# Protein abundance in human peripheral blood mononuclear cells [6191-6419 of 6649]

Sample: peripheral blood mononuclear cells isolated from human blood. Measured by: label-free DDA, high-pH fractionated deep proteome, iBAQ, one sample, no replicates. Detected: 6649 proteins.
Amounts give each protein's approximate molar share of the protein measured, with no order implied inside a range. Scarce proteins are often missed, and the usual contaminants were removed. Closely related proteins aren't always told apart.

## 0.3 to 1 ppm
• ABCB8, Mitochondrial potassium channel ATP-binding subunit
• ABHD5, 1-acylglycerol-3-phosphate O-acyltransferase ABHD5
• ABL1, Tyrosine-protein kinase ABL1
• ABTB3, Ankyrin repeat- and BTB/POZ domain-containing protein 3
• ACTR8, Actin-related protein 8
• AFAP1, Actin filament-associated protein 1
• AFF4, AF4/FMR2 family member 4
• AGO3, Protein argonaute-3
• AHR, Aryl hydrocarbon receptor
• AHSP, Alpha-hemoglobin-stabilizing protein
• AKAP12, A-kinase anchor protein 12
• ALKBH4, Alpha-ketoglutarate-dependent dioxygenase alkB homolog 4
• ANKRD12, Ankyrin repeat domain-containing protein 12
• ARHGEF10, Rho guanine nucleotide exchange factor 10
• ARHGEF40, Rho guanine nucleotide exchange factor 40
• ATAD2, ATPase family AAA domain-containing protein 2
• ATP9B, Probable phospholipid-transporting ATPase IIB
• BAZ2A, Bromodomain adjacent to zinc finger domain protein 2A
• BLTP2, Bridge-like lipid transfer protein family member 2
• C15orf39, Uncharacterized protein C15orf39
• C1GALT1C1, C1GALT1-specific chaperone 1
• C7, Complement component C7
• CAPN15, Calpain-15
• CCT6B, T-complex protein 1 subunit zeta-2
• CDH10, Cadherin-10
• CEP83, Centrosomal protein of 83 kDa
• CEP85, Centrosomal protein of 85 kDa
• CEP97, Centrosomal protein of 97 kDa
• CFLAR, CASP8 and FADD-like apoptosis regulator
• CHST13, Carbohydrate sulfotransferase 13
• CIP2A, Protein CIP2A
• CLCA1, Calcium-activated chloride channel regulator 1
• CLUH, Clustered mitochondria protein homolog
• CMTR2, Cap-specific mRNA (nucleoside-2'-O-)-methyltransferase 2
• COIL, Coilin
• CORO2A, Coronin-2A
• CPNE8/CPNE5, Copine-8
• CROT, Peroxisomal carnitine O-octanoyltransferase
• DEF8, Differentially expressed in FDCP 8 homolog
• DENND11, DENN domain-containing protein 11
• DENND1B, DENN domain-containing protein 1B
• DHRSX, Polyprenol dehydrogenase
• DHX34, Probable ATP-dependent RNA helicase DHX34
• DIS3L, DIS3-like exonuclease 1
• DMXL2, DmX-like protein 2
• DNAJB14, DnaJ homolog subfamily B member 14
• DNMT3A, DNA (cytosine-5)-methyltransferase 3A
• DPY19L3, Protein C-mannosyl-transferase DPY19L3
• DSCC1, Sister chromatid cohesion protein DCC1
• DSTYK, Dual serine/threonine and tyrosine protein kinase
• DUS2, tRNA-dihydrouridine(20) synthase [NAD(P)+]-like
• EDEM3, ER degradation-enhancing alpha-mannosidase-like protein 3
• EEIG2, EEIG family member 2
• EOMES, Eomesodermin homolog
• ERN1, Serine/threonine-protein kinase/endoribonuclease IRE1
• EXD2, Exonuclease 3'-5' domain-containing protein 2
• FADS1, Acyl-CoA (8-3)-desaturase
• FAM184A, Protein FAM184A
• FAM193A, Protein FAM193A
• FBXO42, F-box only protein 42
• FBXO9, F-box only protein 9
• GALNT4, Polypeptide N-acetylgalactosaminyltransferase 4
• GPBP1, Vasculin
• GRK3, G protein-coupled receptor kinase 3
• GTF2H4, General transcription factor IIH subunit 4
• HAUS6, HAUS augmin-like complex subunit 6
• HBP1, HMG box-containing protein 1
• HMGCS1, Hydroxymethylglutaryl-CoA synthase, cytoplasmic
• HMGXB4, HMG domain-containing protein 4
• HOOK1, Protein Hook homolog 1
• HPS1, BLOC-3 complex member HPS1
• HSH2D, Hematopoietic SH2 domain-containing protein
• HSPA4L, Heat shock 70 kDa protein 4L
• ICA1, Islet cell autoantigen 1
• IFIH1, Interferon-induced helicase C domain-containing protein 1
• IGHMBP2, DNA-binding protein SMUBP-2
• IL2RB, Interleukin-2 receptor subunit beta
• INPP5F, Phosphatidylinositide phosphatase SAC2
• INTS6L, Integrator complex subunit 6-like
• ITK, Tyrosine-protein kinase ITK/TSK
• KAT14, Cysteine-rich protein 2-binding protein
• KCTD9, BTB/POZ domain-containing protein KCTD9
• KDM1B, Lysine-specific histone demethylase 2
• KDM4B, Lysine-specific demethylase 4B
• KDM6A/UTY, Lysine-specific demethylase 6A
• KIDINS220, Kinase D-interacting substrate of 220 kDa
• KIF5C, Kinesin heavy chain isoform 5C
• KIFC3, Kinesin-like protein KIFC3
• KLF4/KLF5/KLF6/…, Krueppel-like factor 4
• KMT2C, Histone-lysine N-methyltransferase 2C
• KMT2D, Histone-lysine N-methyltransferase 2D
• KMT2E, Inactive histone-lysine N-methyltransferase 2E
• KRT19, Keratin, type I cytoskeletal 19
• L3MBTL2, Lethal(3)malignant brain tumor-like protein 2
• LARP4, La-related protein 4
• LIN9, Protein lin-9 homolog
• LPIN2, Phosphatidate phosphatase LPIN2
• MAP3K1, Mitogen-activated protein kinase kinase kinase 1
• MAP7D3, MAP7 domain-containing protein 3
• MAST2, Microtubule-associated serine/threonine-protein kinase 2
• MCTP1, Multiple C2 and transmembrane domain-containing protein 1
• MDN1, Midasin
• MED16, Mediator of RNA polymerase II transcription subunit 16
• MGRN1/RNF157, E3 ubiquitin-protein ligase MGRN1
• MICAL2, [F-actin]-monooxygenase MICAL2
• MILR1, Allergin-1
• MKLN1, Muskelin
• MLC1, Membrane protein MLC1
• MTF1, Metal regulatory transcription factor 1
• MTFMT, Methionyl-tRNA formyltransferase, mitochondrial
• MTSS2, Protein MTSS 2
• MYSM1, Deubiquitinase MYSM1
• NCKAP5L, Nck-associated protein 5-like
• NCOA1, Nuclear receptor coactivator 1
• NCOA3, Nuclear receptor coactivator 3
• NEFL, Neurofilament light polypeptide
• NEK1, Serine/threonine-protein kinase Nek1
• NEU1, Sialidase-1
• NLRC5, Protein NLRC5
• NLRP1, NACHT, LRR and PYD domains-containing protein 1
• NME7, Nucleoside diphosphate kinase homolog 7
• NOL11, Nucleolar protein 11
• NOL8, Nucleolar protein 8
• NT5DC3, 5'-nucleotidase domain-containing protein 3
• PALS2, Protein PALS2
• PAM, Peptidyl-glycine alpha-amidating monooxygenase
• PAPOLG, Poly(A) polymerase gamma
• PAXIP1, PAX-interacting protein 1
• PCLO, Protein piccolo
• PDE3B, cGMP-inhibited 3',5'-cyclic phosphodiesterase 3B
• PEAK3, Protein PEAK3
• PEX1, Peroxisomal ATPase PEX1
• PFKFB3, 6-phosphofructo-2-kinase/fructose-2,6-bisphosphatase 3
• PGM5, Phosphoglucomutase-like protein 5
• PHF20, PHD finger protein 20
• PIAS4, E3 SUMO-protein ligase PIAS4
• PIGO, GPI ethanolamine phosphate transferase 3, catalytic subunit
• PKNOX1, Homeobox protein PKNOX1
• PLD1, Phospholipase D1
• PLEKHG3, Pleckstrin homology domain-containing family G member 3
• PLOD2, Procollagen-lysine,2-oxoglutarate 5-dioxygenase 2
• POC5, Centrosomal protein POC5
• POLR1E, DNA-directed RNA polymerase I subunit RPA49
• POLR3C, DNA-directed RNA polymerase III subunit RPC3
• PPM1H, Protein phosphatase 1H
• PTAR1, Protein prenyltransferase alpha subunit repeat-containing protein 1
• PTK7, Inactive tyrosine-protein kinase 7
• RAB23, Ras-related protein Rab-23
• RAD9A, Cell cycle checkpoint control protein RAD9A
• RAF1, RAF proto-oncogene serine/threonine-protein kinase
• RANBP6, Ran-binding protein 6
• RASGRP1, RAS guanyl-releasing protein 1
• RBMXL1, RNA binding motif protein, X-linked-like-1
• RECQL5, ATP-dependent DNA helicase Q5
• RELB, Transcription factor RelB
• RERE, Arginine-glutamic acid dipeptide repeats protein
• RFNG, Beta-1,3-N-acetylglucosaminyltransferase radical fringe
• RHBDD2, Rhomboid domain-containing protein 2
• RILPL1, RILP-like protein 1
• RIN1, Ras and Rab interactor 1
• RNF149, E3 ubiquitin-protein ligase RNF149
• RSPRY1, RING finger and SPRY domain-containing protein 1
• SECISBP2L, Selenocysteine insertion sequence-binding protein 2-like
• SERAC1, Protein SERAC1
• SERPINA5, Plasma serine protease inhibitor
• SH2B3, SH2B adapter protein 3
• SLC15A3, Solute carrier family 15 member 3
• SLC17A5, Sialin
• SLC2A5, Solute carrier family 2, facilitated glucose transporter member 5
• SLC35C2, Solute carrier family 35 member C2
• SLC8A3, Sodium/calcium exchanger 3
• SLFN11/SLFN13, Schlafen family member 11
• SMARCAD1, SWI/SNF-related matrix-associated actin-dependent regulator of chromatin subfamily A containing DEAD/H box 1
• SMG5, Nonsense-mediated mRNA decay factor SMG5
• SNX13, Sorting nexin-13
• SPRY2, Protein sprouty homolog 2
• SPTY2D1, Protein SPT2 homolog
• SS18L1, Calcium-responsive transactivator
• SSH2, Protein phosphatase Slingshot homolog 2
• ST14, Suppressor of tumorigenicity 14 protein
• STN1, CST complex subunit STN1
• SYNJ2, Synaptojanin-2
• SZT2, KICSTOR complex protein SZT2
• TAF2, Transcription initiation factor TFIID subunit 2
• TANGO6, Transport and Golgi organization protein 6 homolog
• TAX1BP1, Tax1-binding protein 1
• TBC1D14/TBC1D12, TBC1 domain family member 14
• TCAF1, TRPM8 channel-associated factor 1
• TCP11L2, T-complex protein 11-like protein 2
• TECPR2, Tectonin beta-propeller repeat-containing protein 2
• TFPT, TCF3 fusion partner
• THADA, tRNA (32-2'-O)-methyltransferase regulator THADA
• TIAM1, Rho guanine nucleotide exchange factor TIAM1
• TMCC1, Transmembrane and coiled-coil domains protein 1
• TMEM177, Transmembrane protein 177
• TMEM201, Transmembrane protein 201
• TMEM70, Transmembrane protein 70, mitochondrial
• TMEM94, Transmembrane protein 94
• TNRC6B, Trinucleotide repeat-containing gene 6B protein
• TPRN, Taperin
• TRAF1, TNF receptor-associated factor 1
• TRIM14, Tripartite motif-containing protein 14
• TRIM41, E3 ubiquitin-protein ligase TRIM41
• TRIO, Triple functional domain protein
• TRPM3, Transient receptor potential cation channel subfamily M member 3
• TTI1, TELO2-interacting protein 1 homolog
• TTMP, TPA-induced transmembrane protein
• TUT4, Terminal uridylyltransferase 4
• UBE3B, Ubiquitin-protein ligase E3B
• UBR3, E3 ubiquitin-protein ligase UBR3
• UBR5, E3 ubiquitin-protein ligase UBR5
• UBXN11, UBX domain-containing protein 11
• UEVLD, Ubiquitin-conjugating enzyme E2 variant 3
• URB1, Nucleolar pre-ribosomal-associated protein 1
• URB2, Unhealthy ribosome biogenesis protein 2 homolog
• USP20, Ubiquitin carboxyl-terminal hydrolase 20
• USP22/USP27X, Ubiquitin carboxyl-terminal hydrolase 22
• USP32, Ubiquitin carboxyl-terminal hydrolase 32
• VCAM1, Vascular cell adhesion protein 1
• VEZT, Vezatin
• VPS13D, Intermembrane lipid transfer protein VPS13D
• ZC3H12D, Probable ribonuclease ZC3H12D
• ZFYVE26, Zinc finger FYVE domain-containing protein 26
• ZMYM2, Zinc finger MYM-type protein 2
• ZNF516, Zinc finger protein 516
• ZNF668, Zinc finger protein 668
• ZNF830, Zinc finger protein 830
• ZWILCH, Protein zwilch homolog
• ZZZ3, ZZ-type zinc finger-containing protein 3